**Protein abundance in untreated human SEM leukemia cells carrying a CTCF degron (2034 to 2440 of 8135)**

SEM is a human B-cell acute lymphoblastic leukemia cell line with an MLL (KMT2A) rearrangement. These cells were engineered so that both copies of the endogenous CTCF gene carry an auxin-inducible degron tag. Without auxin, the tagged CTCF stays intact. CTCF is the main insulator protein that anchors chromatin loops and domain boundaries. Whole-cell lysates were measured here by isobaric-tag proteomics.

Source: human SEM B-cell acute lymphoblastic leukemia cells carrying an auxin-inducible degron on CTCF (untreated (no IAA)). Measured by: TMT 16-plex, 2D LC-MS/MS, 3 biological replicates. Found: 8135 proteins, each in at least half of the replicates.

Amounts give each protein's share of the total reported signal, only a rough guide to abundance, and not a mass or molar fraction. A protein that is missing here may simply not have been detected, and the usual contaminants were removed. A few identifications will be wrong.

| Rank | Gene name | Protein name | Amount (ppm) |
| --- | --- | --- | --- |
| 2034 | APPL1 | DCC-interacting protein 13-alpha | 88 |
| 2035 | HSDL2 | Hydroxysteroid dehydrogenase-like protein 2 | 88 |
| 2036 | TOR1AIP1 | Torsin-1A-interacting protein 1 | 88 |
| 2037 | LYN | Tyrosine-protein kinase Lyn | 88 |
| 2038 | YARS2 | Tyrosine--tRNA ligase, mitochondrial | 88 |
| 2039 | MRPS31 | Small ribosomal subunit protein mS31 | 88 |
| 2040 | NSMCE2 | E3 SUMO-protein ligase NSE2 | 88 |
| 2041 | GRHPR | Glyoxylate reductase/hydroxypyruvate reductase | 88 |
| 2042 | KIF15 | Kinesin-like protein KIF15 | 87 |
| 2043 | LIMA1 | LIM domain and actin-binding protein 1 | 87 |
| 2044 | NCLN | BOS complex subunit NCLN | 87 |
| 2045 | CD36_80253479_13aa |  | 87 |
| 2046 | GTF2E1 | General transcription factor IIE subunit 1 | 87 |
| 2047 | HSD17B11 | Estradiol 17-beta-dehydrogenase 11 | 87 |
| 2048 | ZW10 | Centromere/kinetochore protein zw10 homolog | 87 |
| 2049 | RNF213 | E3 ubiquitin-protein ligase RNF213 | 87 |
| 2050 | LRCH3 | DISP complex protein LRCH3 | 87 |
| 2051 | NOP53 | Ribosome biogenesis protein NOP53 | 87 |
| 2052 | VPS29 | Vacuolar protein sorting-associated protein 29 | 87 |
| 2053 | MZB1 | Marginal zone B- and B1-cell-specific protein | 86 |
| 2054 | RFX3 | Transcription factor RFX3 | 86 |
| 2055 | QKI | KH domain-containing RNA-binding protein QKI | 86 |
| 2056 | BZW2 | eIF5-mimic protein 1 | 86 |
| 2057 | ORC5 | Origin recognition complex subunit 5 | 86 |
| 2058 | FUNDC2 | FUN14 domain-containing protein 2 | 86 |
| 2059 | LANCL1 | Glutathione S-transferase LANCL1 | 86 |
| 2060 | TLE3 | Transducin-like enhancer protein 3 | 86 |
| 2061 | PHPT1 | 14 kDa phosphohistidine phosphatase | 86 |
| 2062 | SEPTIN8 | Septin-8 | 86 |
| 2063 | PRPF31 | U4/U6 small nuclear ribonucleoprotein Prp31 | 86 |
| 2064 | GMDS | GDP-mannose 4,6 dehydratase | 86 |
| 2065 | TM9SF2 | Transmembrane 9 superfamily member 2 | 86 |
| 2066 | ZNF808 | Zinc finger protein 808 | 86 |
| 2067 | KIF27 | Kinesin-like protein KIF27 | 86 |
| 2068 | DDX20 | Probable ATP-dependent RNA helicase DDX20 | 86 |
| 2069 | IQGAP3 | Ras GTPase-activating-like protein IQGAP3 | 85 |
| 2070 | RPS27 | Small ribosomal subunit protein eS27 | 85 |
| 2071 | RBBP5 | Retinoblastoma-binding protein 5 | 85 |
| 2072 | UBAP2 | Ubiquitin-associated protein 2 | 85 |
| 2073 | PAPSS1 | Bifunctional 3'-phosphoadenosine 5'-phosphosulfate synthase 1 | 85 |
| 2074 | RPRD1A | Regulation of nuclear pre-mRNA domain-containing protein 1A | 85 |
| 2075 | TTC9C | Tetratricopeptide repeat protein 9C | 85 |
| 2076 | CSTF3 | Cleavage stimulation factor subunit 3 | 85 |
| 2077 | MRPL14 | Large ribosomal subunit protein uL14m | 85 |
| 2078 | CEP350 | Centrosome-associated protein 350 | 85 |
| 2079 | GNL3 | Guanine nucleotide-binding protein-like 3 | 85 |
| 2080 | USF2 | Upstream stimulatory factor 2 | 85 |
| 2081 | PTGES2 | Prostaglandin E synthase 2 | 85 |
| 2082 | UPF3B | Regulator of nonsense transcripts 3B | 85 |
| 2083 | OTULIN | Ubiquitin thioesterase otulin | 85 |
| 2084 | RPA2 | Replication protein A 32 kDa subunit | 85 |
| 2085 | PWP2 | Periodic tryptophan protein 2 homolog | 85 |
| 2086 | UIMC1 | BRCA1-A complex subunit RAP80 | 84 |
| 2087 | GTF3C1 | General transcription factor 3C polypeptide 1 | 84 |
| 2088 | ELOVL5 | Elongation of very long chain fatty acids protein | 84 |
| 2089 | LSM8 | U6 snRNA-associated Sm-like protein LSm8 | 84 |
| 2090 | RFTN1 | Raftlin | 84 |
| 2091 | ACSL1 | Long-chain-fatty-acid--CoA ligase 1 | 84 |
| 2092 | DNAJC5 | DnaJ homolog subfamily C member 5 | 84 |
| 2093 | SEPTIN4 | Septin-4 | 84 |
| 2094 | ILKAP | Integrin-linked kinase-associated serine/threonine phosphatase 2C | 84 |
| 2095 | C8orf33 | UPF0488 protein C8orf33 | 84 |
| 2096 | OXCT1 | Succinyl-CoA:3-ketoacid coenzyme A transferase 1, mitochondrial | 84 |
| 2097 | NAPRT | Nicotinate phosphoribosyltransferase | 83 |
| 2098 | MRPS27 | Small ribosomal subunit protein mS27 | 83 |
| 2099 | PLAA | Phospholipase A-2-activating protein | 83 |
| 2100 | IRF2 | Interferon regulatory factor 2 | 83 |
| 2101 | GSTK1 | Glutathione S-transferase kappa 1 | 83 |
| 2102 | HINT2 | Adenosine 5'-monophosphoramidase HINT2 | 83 |
| 2103 | ERLIN1 | Erlin-1 | 83 |
| 2104 | RAB5B | Ras-related protein Rab-5B | 83 |
| 2105 | ATRX | Transcriptional regulator ATRX | 83 |
| 2106 | HPF1 | Histone PARylation factor 1 | 83 |
| 2107 | CHMP3 | Charged multivesicular body protein 3 | 83 |
| 2108 | SON | Protein SON | 83 |
| 2109 | PSMA5 | Proteasome subunit alpha type-5 | 83 |
| 2110 | HIRIP3 | HIRA-interacting protein 3 | 83 |
| 2111 | GIGYF2 | GRB10-interacting GYF protein 2 | 83 |
| 2112 | ELAVL2 | ELAV-like protein 2 | 83 |
| 2113 | CLIP2 | CAP-Gly domain-containing linker protein 2 | 82 |
| 2114 | GYS1 | Glycogen [starch] synthase, muscle | 82 |
| 2115 | FAM120A | Constitutive coactivator of PPAR-gamma-like protein 1 | 82 |
| 2116 | UBE2Q1 | Ubiquitin-conjugating enzyme E2 Q1 | 82 |
| 2117 | ANPEP | Aminopeptidase N | 82 |
| 2118 | BAG5 | BAG family molecular chaperone regulator 5 | 82 |
| 2119 | CCNA2_122744908_32aa |  | 82 |
| 2120 | CDK12 | Cyclin-dependent kinase 12 | 82 |
| 2121 | AIMP2 | Aminoacyl tRNA synthase complex-interacting multifunctional protein 2 | 82 |
| 2122 | CLASP2 | CLIP-associating protein 2 | 82 |
| 2123 | NSUN4 | 5-cytosine rRNA methyltransferase NSUN4 | 82 |
| 2124 | ANKHD1 | Ankyrin repeat and KH domain-containing protein 1 | 82 |
| 2125 | CCDC57 | Coiled-coil domain-containing protein 57 | 82 |
| 2126 | DTX3L | E3 ubiquitin-protein ligase DTX3L | 82 |
| 2127 | DRG2 | Developmentally-regulated GTP-binding protein 2 | 82 |
| 2128 | NFKB2 | Nuclear factor NF-kappa-B p100 subunit | 82 |
| 2129 | GNG2 | Guanine nucleotide-binding protein subunit gamma | 82 |
| 2130 | PPP4R2 | Serine/threonine-protein phosphatase 4 regulatory subunit 2 | 82 |
| 2131 | NIFK | MKI67 FHA domain-interacting nucleolar phosphoprotein | 81 |
| 2132 | NAA50 | N-alpha-acetyltransferase 50 | 81 |
| 2133 | ART4 | Ecto-ADP-ribosyltransferase 4 | 81 |
| 2134 | GNL2 | Nucleolar GTP-binding protein 2 | 81 |
| 2135 | ELP3 | Elongator complex protein 3 | 81 |
| 2136 | ERAP1 | Endoplasmic reticulum aminopeptidase 1 | 81 |
| 2137 | LSM14B | Protein LSM14 homolog B | 81 |
| 2138 | WDR76 | WD repeat-containing protein 76 | 81 |
| 2139 | AK3 | GTP:AMP phosphotransferase AK3, mitochondrial | 81 |
| 2140 | TYMS | Thymidylate synthase | 81 |
| 2141 | CD44 | CD44 antigen | 81 |
| 2142 | ITGAL | Integrin alpha-L | 81 |
| 2143 | FMNL2 | Formin-like protein 2 | 81 |
| 2144 | SUZ12 | Polycomb protein SUZ12 | 81 |
| 2145 | COLGALT1 | Procollagen galactosyltransferase 1 | 80 |
| 2146 | SCML2 | Sex comb on midleg-like protein 2 | 80 |
| 2147 | CDK11B | Cyclin-dependent kinase 11B | 80 |
| 2148 | DNAJC2 | DnaJ homolog subfamily C member 2 | 80 |
| 2149 | RAB13 | Ras-related protein Rab-13 | 80 |
| 2150 | POLR1G | DNA-directed RNA polymerase I subunit RPA34 | 80 |
| 2151 | WDR36 | WD repeat-containing protein 36 | 80 |
| 2152 | RBM34 | RNA-binding protein 34 | 80 |
| 2153 | CEP78 | Centrosomal protein of 78 kDa | 80 |
| 2154 | PYCR2 | Pyrroline-5-carboxylate reductase 2 | 80 |
| 2155 | BAG6 | Large proline-rich protein BAG6 | 80 |
| 2156 | B3KRA1 | cDNA FLJ33914 fis, clone CTONG2016575, highly similar to SON PROTEIN | 80 |
| 2157 | ARFGEF2 | Brefeldin A-inhibited guanine nucleotide-exchange protein 2 | 80 |
| 2158 | MAP9 | Microtubule-associated protein 9 | 80 |
| 2159 | PIN1 | Peptidyl-prolyl cis-trans isomerase NIMA-interacting 1 | 80 |
| 2160 | MRPS28 | Small ribosomal subunit protein bS1m | 80 |
| 2161 | FXR2 | RNA-binding protein FXR2 | 80 |
| 2162 | GAB2 | GRB2-associated-binding protein 2 | 80 |
| 2163 | LMAN2 | Vesicular integral-membrane protein VIP36 | 80 |
| 2164 | GRIA4_105480882_11aa |  | 79 |
| 2165 | TMED4 | Transmembrane emp24 domain-containing protein 4 | 79 |
| 2166 | B3KUU8 | cDNA FLJ40670 fis, clone THYMU2020959, highly similar to Dynamin-2 | 79 |
| 2167 | GLS | Glutaminase kidney isoform, mitochondrial | 79 |
| 2168 | PPL | Periplakin | 79 |
| 2169 | NUP98 | Nuclear pore complex protein Nup98-Nup96 | 79 |
| 2170 | WASHC5 | WASH complex subunit 5 | 79 |
| 2171 | A0A0G2R4E5 | MLL4/GPS2 fusion protein | 79 |
| 2172 | INPP5D | Phosphatidylinositol 3,4,5-trisphosphate 5-phosphatase 1 | 79 |
| 2173 | TMEM41B | Transmembrane protein 41B | 79 |
| 2174 | RELA | Transcription factor p65 | 79 |
| 2175 | NSL1 | Kinetochore-associated protein NSL1 homolog | 79 |
| 2176 | PPP1R2 | Protein phosphatase inhibitor 2 | 79 |
| 2177 | SCPEP1 | Retinoid-inducible serine carboxypeptidase | 79 |
| 2178 | TUBG1 | Tubulin gamma-1 chain | 79 |
| 2179 | DCTN5 | Dynactin subunit 5 | 79 |
| 2180 | ZC3H8 | Zinc finger CCCH domain-containing protein 8 | 78 |
| 2181 | TMED9 | Transmembrane emp24 domain-containing protein 9 | 78 |
| 2182 | AKT1 | RAC-alpha serine/threonine-protein kinase | 78 |
| 2183 | IPO9 | Importin-9 | 78 |
| 2184 | PCID2 | PCI domain-containing protein 2 | 78 |
| 2185 | CCDC6 | Coiled-coil domain-containing protein 6 | 78 |
| 2186 | NCBP2L | Nuclear cap-binding protein subunit 2-like | 78 |
| 2187 | XRN1 | 5'-3' exoribonuclease 1 | 78 |
| 2188 | DHRS7 | Dehydrogenase/reductase SDR family member 7 | 78 |
| 2189 | GPS2 | G protein pathway suppressor 2 | 78 |
| 2190 | TBC1D1 | TBC1 domain family member 1 | 78 |
| 2191 | FYTTD1 | UAP56-interacting factor | 78 |
| 2192 | NSFL1C | NSFL1 cofactor p47 | 78 |
| 2193 | EEF2K | Eukaryotic elongation factor 2 kinase | 78 |
| 2194 | CYBC1 | Cytochrome b-245 chaperone 1 | 78 |
| 2195 | SIPA1 | Signal-induced proliferation-associated protein 1 | 78 |
| 2196 | DBNL | Drebrin-like protein | 78 |
| 2197 | USP11 | Ubiquitin carboxyl-terminal hydrolase 11 | 78 |
| 2198 | CCDC88B | Coiled-coil domain-containing protein 88B | 78 |
| 2199 | NOL9 | Polynucleotide 5'-hydroxyl-kinase NOL9 | 78 |
| 2200 | WDR75 | WD repeat-containing protein 75 | 78 |
| 2201 | MPHOSPH6 | M-phase phosphoprotein 6 | 78 |
| 2202 | RBM27 | RNA-binding protein 27 | 78 |
| 2203 | LOC127814297 | RNA-binding protein 27 | 78 |
| 2204 | PDCD6 | Programmed cell death protein 6 | 78 |
| 2205 | REPS1 | RalBP1-associated Eps domain-containing protein 1 | 78 |
| 2206 | NCAPG2 | Condensin-2 complex subunit G2 | 78 |
| 2207 | PSMA8 | Proteasome subunit alpha-type 8 | 78 |
| 2208 | DIDO1 | Death-inducer obliterator 1 | 77 |
| 2209 | PRKACB | cAMP-dependent protein kinase catalytic subunit beta | 77 |
| 2210 | UBE2G1 | Ubiquitin-conjugating enzyme E2 G1 | 77 |
| 2211 | RPL7L1 | Ribosomal protein uL30-like | 77 |
| 2212 | GBE1 | 1,4-alpha-glucan-branching enzyme | 77 |
| 2213 | ACACA | Acetyl-CoA carboxylase 1 | 77 |
| 2214 | UGGT1 | UDP-glucose:glycoprotein glucosyltransferase 1 | 77 |
| 2215 | DNPEP | Uncharacterized protein DNPEP | 77 |
| 2216 | FN1 | Fibronectin | 77 |
| 2217 | NDUFB3 | NADH dehydrogenase [ubiquinone] 1 beta subcomplex subunit 3 | 77 |
| 2218 | ZNF280C | Zinc finger protein 280C | 77 |
| 2219 | ARHGAP5 | Rho GTPase-activating protein 5 | 77 |
| 2220 | LYAR | Cell growth-regulating nucleolar protein | 77 |
| 2221 | GGA1 | ADP-ribosylation factor-binding protein GGA1 | 77 |
| 2222 | TASOR | Protein TASOR | 77 |
| 2223 | SRSF7 | Serine/arginine-rich splicing factor 7 | 77 |
| 2224 | HEXA | Beta-hexosaminidase subunit alpha | 77 |
| 2225 | PRIM2 | DNA primase large subunit | 77 |
| 2226 | POLE3 | DNA polymerase epsilon subunit 3 | 77 |
| 2227 | ITGA4 | Integrin alpha-4 | 77 |
| 2228 | APEH | Acylamino-acid-releasing enzyme | 77 |
| 2229 | NEK9 | Serine/threonine-protein kinase Nek9 | 77 |
| 2230 | NUFIP2 | FMR1-interacting protein NUFIP2 | 77 |
| 2231 | EXOSC6 | Exosome complex component MTR3 | 77 |
| 2232 | CUL5 | Cullin-5 | 77 |
| 2233 | HSF1 | Heat shock factor protein 1 | 76 |
| 2234 | SEC16A | Protein transport protein Sec16A | 76 |
| 2235 | UPF2 | Regulator of nonsense transcripts 2 | 76 |
| 2236 | F8VP03 | DUF3456 domain-containing protein | 76 |
| 2237 | CUL2 | Cullin-2 | 76 |
| 2238 | SMARCAD1 | SWI/SNF-related matrix-associated actin-dependent regulator of chromatin subfamily A containing DEAD/H box 1 | 76 |
| 2239 | CHD9 | Chromodomain-helicase-DNA-binding protein 9 | 76 |
| 2240 | LRCH1 | Leucine-rich repeat and calponin homology domain-containing protein 1 | 76 |
| 2241 | ASNS | Asparagine synthetase [glutamine-hydrolyzing] | 76 |
| 2242 | PM20D2 | Xaa-Arg dipeptidase | 76 |
| 2243 | PPP1R7 | Protein phosphatase 1 regulatory subunit 7 | 76 |
| 2244 | IDH3G | Isocitrate dehydrogenase [NAD] subunit gamma, mitochondrial | 76 |
| 2245 | RAD51AP1 | RAD51-associated protein 1 | 76 |
| 2246 | OCIAD1 | OCIA domain-containing protein 1 | 76 |
| 2247 | USP4 | Ubiquitin carboxyl-terminal hydrolase 4 | 76 |
| 2248 | DNTTIP2 | Deoxynucleotidyltransferase terminal-interacting protein 2 | 76 |
| 2249 | PPP6R3 | Serine/threonine-protein phosphatase 6 regulatory subunit 3 | 76 |
| 2250 | MAPKAPK3 | MAP kinase-activated protein kinase 3 | 76 |
| 2251 | PDCD4 | Programmed cell death protein 4 | 76 |
| 2252 | PPHLN1 | Periphilin-1 | 76 |
| 2253 | SEC23A | Protein transport protein Sec23A | 76 |
| 2254 | PML | Protein PML | 75 |
| 2255 | PYM1 | Partner of Y14 and mago | 75 |
| 2256 | ANKRD17 | Ankyrin repeat domain-containing protein 17 | 75 |
| 2257 | SCAF11 | Protein SCAF11 | 75 |
| 2258 | VPS26A | Vacuolar protein sorting-associated protein 26A | 75 |
| 2259 | GPATCH4 | G patch domain-containing protein 4 | 75 |
| 2260 | ATP2B2 | Plasma membrane calcium-transporting ATPase 2 | 75 |
| 2261 | AP2A1 | AP-2 complex subunit alpha-1 | 75 |
| 2262 | ELOB | Elongin-B | 75 |
| 2263 | BRK1 | Protein BRICK1 | 75 |
| 2264 | UBR5 | E3 ubiquitin-protein ligase UBR5 | 75 |
| 2265 | FAM91A1 | Protein FAM91A1 | 75 |
| 2266 | AFG2A | ATPase family gene 2 protein homolog A | 75 |
| 2267 | TTC39C | Tetratricopeptide repeat protein 39C | 75 |
| 2268 | VPS26B | Vacuolar protein sorting-associated protein 26B | 75 |
| 2269 | SPTA1 | Spectrin alpha chain, erythrocytic 1 | 75 |
| 2270 | WRNIP1 | ATPase WRNIP1 | 74 |
| 2271 | B4DGB3 | cDNA FLJ61233, highly similar to Kinesin light chain 1 | 74 |
| 2272 | SMAP1 | Stromal membrane-associated protein 1 | 74 |
| 2273 | APBA2 | Amyloid-beta A4 precursor protein-binding family A member 2 | 74 |
| 2274 | ZNF830 | Zinc finger protein 830 | 74 |
| 2275 | POLR2J | DNA-directed RNA polymerase II subunit RPB11-a | 74 |
| 2276 | USP22 | Ubiquitin carboxyl-terminal hydrolase 22 | 74 |
| 2277 | CDCA8 | Borealin | 74 |
| 2278 | PITHD1 | PITH domain-containing protein 1 | 74 |
| 2279 | NPC2 | NPC intracellular cholesterol transporter 2 | 74 |
| 2280 | TTC1 | Tetratricopeptide repeat protein 1 | 74 |
| 2281 | ADAM10 | Disintegrin and metalloproteinase domain-containing protein 10 | 74 |
| 2282 | UFL1 | E3 UFM1-protein ligase 1 | 74 |
| 2283 | RTCA | RNA 3'-terminal phosphate cyclase | 74 |
| 2284 | ZNF22 | Zinc finger protein 22 | 74 |
| 2285 | GALNT5 | Polypeptide N-acetylgalactosaminyltransferase 5 | 74 |
| 2286 | KIN | DNA/RNA-binding protein KIN17 | 74 |
| 2287 | DDX47 | Probable ATP-dependent RNA helicase DDX47 | 73 |
| 2288 | SLC25A24 | Mitochondrial adenyl nucleotide antiporter SLC25A24 | 73 |
| 2289 | AGK | Acylglycerol kinase, mitochondrial | 73 |
| 2290 | RPF1 | Ribosome production factor 1 | 73 |
| 2291 | GET3 | ATPase GET3 | 73 |
| 2292 | YEATS4 | YEATS domain-containing protein 4 | 73 |
| 2293 | EHMT1 | Histone-lysine N-methyltransferase EHMT1 | 73 |
| 2294 | FDXR | NADPH:adrenodoxin oxidoreductase, mitochondrial | 73 |
| 2295 | CNOT4_135194822_11aa |  | 73 |
| 2296 | GOLM1 | Golgi membrane protein 1 | 73 |
| 2297 | NOP16 | Nucleolar protein 16 | 73 |
| 2298 | CDK11A | Cyclin-dependent kinase 11A | 73 |
| 2299 | SZRD1 | SUZ RNA-binding domain-containing | 73 |
| 2300 | AASS | Alpha-aminoadipic semialdehyde synthase, mitochondrial | 73 |
| 2301 | TFIP11 | Tuftelin-interacting protein 11 | 72 |
| 2302 | CCDC80_112359468_20aa |  | 72 |
| 2303 | GEMIN4 | Gem-associated protein 4 | 72 |
| 2304 | PINX1 | PIN2/TERF1-interacting telomerase inhibitor 1 | 72 |
| 2305 | CCDC9 | Coiled-coil domain-containing protein 9 | 72 |
| 2306 | INCENP | Inner centromere protein | 72 |
| 2307 | UNC45A | Protein unc-45 homolog A | 72 |
| 2308 | PLXNB2 | Plexin-B2 | 72 |
| 2309 | CHD2 | Chromodomain-helicase-DNA-binding protein 2 | 72 |
| 2310 | FN3KRP | Ketosamine-3-kinase | 72 |
| 2311 | DYNC1LI2 | Cytoplasmic dynein 1 light intermediate chain 2 | 72 |
| 2312 | PKN1 | Serine/threonine-protein kinase N1 | 72 |
| 2313 | CDC7_91967252_581aa |  | 72 |
| 2314 | POLR1A | DNA-directed RNA polymerase I subunit RPA1 | 72 |
| 2315 | DCUN1D2 | DCN1-like protein | 71 |
| 2316 | EIF2B2 | Translation initiation factor eIF2B subunit beta | 71 |
| 2317 | HGH1 | Protein HGH1 homolog | 71 |
| 2318 | PIP4K2A | Phosphatidylinositol 5-phosphate 4-kinase type-2 alpha | 71 |
| 2319 | DCAF1 | DDB1- and CUL4-associated factor 1 | 71 |
| 2320 | MRPS18A | Large ribosomal subunit protein mL66 | 71 |
| 2321 | RAB8B | Ras-related protein Rab-8B | 71 |
| 2322 | HDGFL3 | Hepatoma-derived growth factor-related protein 3 | 71 |
| 2323 | ERGIC3 | Endoplasmic reticulum-Golgi intermediate compartment protein 3 | 71 |
| 2324 | TLE1 | Transducin-like enhancer protein 1 | 71 |
| 2325 | PCYT2 | Ethanolamine-phosphate cytidylyltransferase | 71 |
| 2326 | IDI1 | Isopentenyl-diphosphate Delta-isomerase 1 | 71 |
| 2327 | LRRC40 | Leucine-rich repeat-containing protein 40 | 71 |
| 2328 | PPAN | Suppressor of SWI4 1 homolog | 71 |
| 2329 | IKZF2 | Zinc finger protein Helios | 71 |
| 2330 | ATP6V1H | V-type proton ATPase subunit H | 71 |
| 2331 | DMAP1 | DNA methyltransferase 1-associated protein 1 | 71 |
| 2332 | HLTF | Helicase-like transcription factor | 71 |
| 2333 | SPAG9 | C-Jun-amino-terminal kinase-interacting protein 4 | 71 |
| 2334 | HEXB | Beta-hexosaminidase subunit beta | 70 |
| 2335 | TXNDC12 | Thioredoxin domain-containing protein 12 | 70 |
| 2336 | PHAX | Phosphorylated adapter RNA export protein | 70 |
| 2337 | SH3GL2 | Endophilin-A1 | 70 |
| 2338 | GUK1 | Guanylate kinase | 70 |
| 2339 | KNTC1 | Kinetochore-associated protein 1 | 70 |
| 2340 | STK25 | Serine/threonine-protein kinase 25 | 70 |
| 2341 | ECHDC1 | Ethylmalonyl-CoA decarboxylase | 70 |
| 2342 | HEATR3 | HEAT repeat-containing protein 3 | 70 |
| 2343 | TBC1D4 | TBC1 domain family member 4 | 70 |
| 2344 | TKFC | Triokinase/FMN cyclase | 70 |
| 2345 | LAS1L | Ribosomal biogenesis protein LAS1L | 70 |
| 2346 | SMC5 | Structural maintenance of chromosomes protein 5 | 70 |
| 2347 | PSD2 | PH and SEC7 domain-containing protein 2 | 70 |
| 2348 | CSTF1 | Cleavage stimulation factor subunit 1 | 70 |
| 2349 | PPIG | Peptidyl-prolyl cis-trans isomerase G | 70 |
| 2350 | RNASEH2A | Ribonuclease H2 subunit A | 70 |
| 2351 | SYNE3 | Nesprin-3 | 70 |
| 2352 | SBDS | Ribosome maturation protein SBDS | 70 |
| 2353 | POLB | DNA polymerase beta | 70 |
| 2354 | RTF2 | Replication termination factor 2 | 70 |
| 2355 | ECI1 | Enoyl-CoA delta isomerase 1, mitochondrial | 70 |
| 2356 | UBA7 | Ubiquitin-like modifier-activating enzyme 7 | 69 |
| 2357 | PICALM | Phosphatidylinositol-binding clathrin assembly protein | 69 |
| 2358 | RSRC1 | Serine/Arginine-related protein 53 | 69 |
| 2359 | SREK1 | Splicing regulatory glutamine/lysine-rich protein 1 | 69 |
| 2360 | PAK1IP1 | p21-activated protein kinase-interacting protein 1 | 69 |
| 2361 | CEP135 | Centrosomal protein of 135 kDa | 69 |
| 2362 | VIRMA | Protein virilizer homolog | 69 |
| 2363 | ASH2L | Set1/Ash2 histone methyltransferase complex subunit ASH2 | 69 |
| 2364 | CLASP1 | CLIP-associating protein 1 | 69 |
| 2365 | DNAJB6 | DnaJ homolog subfamily B member 6 | 69 |
| 2366 | ZMYM2 | Zinc finger MYM-type protein 2 | 69 |
| 2367 | PSMB8 | Proteasome subunit beta type-8 | 69 |
| 2368 | HLTF_148804284_137aa |  | 69 |
| 2369 | B4DT16 | cDNA FLJ57865, highly similar to B-cell lymphoma/leukemia 11A | 69 |
| 2370 | ASCC3 | Activating signal cointegrator 1 complex subunit 3 | 69 |
| 2371 | MAP2K1 | Dual specificity mitogen-activated protein kinase kinase 1 | 69 |
| 2372 | USF1 | Upstream stimulatory factor 1 | 69 |
| 2373 | APBB1IP | Amyloid beta A4 precursor protein-binding family B member 1-interacting protein | 69 |
| 2374 | HMBS | Porphobilinogen deaminase | 69 |
| 2375 | FZD8_35930896_12aa |  | 69 |
| 2376 | TCEA2 | Transcription elongation factor A protein 2 | 69 |
| 2377 | HMOX2 | Heme oxygenase 2 | 69 |
| 2378 | STAG1 | Cohesin subunit SA-1 | 69 |
| 2379 | TMCO1 | Calcium load-activated calcium channel | 69 |
| 2380 | NSRP1 | Nuclear speckle splicing regulatory protein 1 | 68 |
| 2381 | IKBKG | NF-kappa-B essential modulator | 68 |
| 2382 | HSP90AA4P | Putative heat shock protein HSP 90-alpha A4 | 68 |
| 2383 | SEC62 | Translocation protein SEC62 | 68 |
| 2384 | PUDP | Pseudouridine-5'-phosphatase | 68 |
| 2385 | BROX | BRO1 domain-containing protein BROX | 68 |
| 2386 | EMC1 | ER membrane protein complex subunit 1 | 68 |
| 2387 | GOT1 | Aspartate aminotransferase, cytoplasmic | 68 |
| 2388 | NOL6 | Nucleolar protein 6 | 68 |
| 2389 | SKIC3 | Superkiller complex protein 3 | 68 |
| 2390 | SUMF2 | Inactive C-alpha-formylglycine-generating enzyme 2 | 68 |
| 2391 | GPX1 | Glutathione peroxidase 1 | 68 |
| 2392 | CCNB2 | G2/mitotic-specific cyclin-B2 | 68 |
| 2393 | CNOT6L_78697535_435aa |  | 68 |
| 2394 | SH3GLB1 | Endophilin-B1 | 68 |
| 2395 | VAV1 | Proto-oncogene vav | 68 |
| 2396 | ACSF3 | Malonate--CoA ligase ACSF3, mitochondrial | 68 |
| 2397 | RABL6 | Rab-like protein 6 | 68 |
| 2398 | B4E100 | cDNA FLJ61520, highly similar to Amyloid beta A4 protein-bindingfamily B member 1- interacting protein | 68 |
| 2399 | LARP4B | La-related protein 4B | 68 |
| 2400 | SEC24C | Protein transport protein Sec24C | 68 |
| 2401 | MRPL58 | Large ribosomal subunit protein mL62 | 68 |
| 2402 | ELAC2 | Zinc phosphodiesterase ELAC protein 2 | 68 |
| 2403 | PTPN2 | Tyrosine-protein phosphatase non-receptor type 2 | 68 |
| 2404 | B4E0Q9 | Protein transport protein SEC23 | 68 |
| 2405 | GOPC | Golgi-associated PDZ and coiled-coil motif-containing protein | 67 |
| 2406 | TRAPPC3 | Trafficking protein particle complex subunit 3 | 67 |
| 2407 | TRMT1 | tRNA (guanine(26)-N(2))-dimethyltransferase | 67 |
| 2408 | MYCBP2 | E3 ubiquitin-protein ligase MYCBP2 | 67 |
| 2409 | TBCD | Tubulin-specific chaperone D | 67 |
| 2410 | GIT1 | ARF GTPase-activating protein GIT1 | 67 |
| 2411 | GNB4 | Guanine nucleotide-binding protein subunit beta-4 | 67 |
| 2412 | DAP3 | Small ribosomal subunit protein mS29 | 67 |
| 2413 | RALB | Ras-related protein Ral-B | 67 |
| 2414 | ZNF24 | Zinc finger protein 24 | 67 |
| 2415 | CTSD | Cathepsin D | 67 |
| 2416 | MEMO1 | Protein MEMO1 | 67 |
| 2417 | NSDHL | Sterol-4-alpha-carboxylate 3-dehydrogenase, decarboxylating | 67 |
| 2418 | NCF1 | Neutrophil cytosol factor 1 | 67 |
| 2419 | MIA3 | Transport and Golgi organization protein 1 homolog | 67 |
| 2420 | TEX30 | Testis-expressed protein 30 | 67 |
| 2421 | HTATIP2 | Protein HTATIP2 | 67 |
| 2422 | SURF6 | Surfeit locus protein 6 | 67 |
| 2423 | CPNE1 | Copine-1 | 66 |
| 2424 | MLH1_37038183_18aa |  | 66 |
| 2425 | TIMELESS | Protein timeless homolog | 66 |
| 2426 | SAMM50 | Sorting and assembly machinery component 50 homolog | 66 |
| 2427 | MRPL55 | Large ribosomal subunit protein mL55 | 66 |
| 2428 | RBM33 | RNA-binding protein 33 | 66 |
| 2429 | CCDC25 | Coiled-coil domain-containing protein 25 | 66 |
| 2430 | PARP2 | Poly [ADP-ribose] polymerase 2 | 66 |
| 2431 | MAP4K1 | Mitogen-activated protein kinase kinase kinase kinase 1 | 66 |
| 2432 | MRPL24 | Large ribosomal subunit protein uL24m | 66 |
| 2433 | ACAA1 | 3-ketoacyl-CoA thiolase, peroxisomal | 66 |
| 2434 | MRPL52 | Large ribosomal subunit protein mL52 | 66 |
| 2435 | ARHGAP4 | Rho GTPase-activating protein 4 | 66 |
| 2436 | CRKL | Crk-like protein | 66 |
| 2437 | FMNL3 | Formin-like protein 3 | 66 |
| 2438 | PTRH2 | Peptidyl-tRNA hydrolase 2, mitochondrial | 66 |
| 2439 | SRPK2 | SRSF protein kinase 2 | 66 |
| 2440 | NUP88 | Nuclear pore complex protein Nup88 | 66 |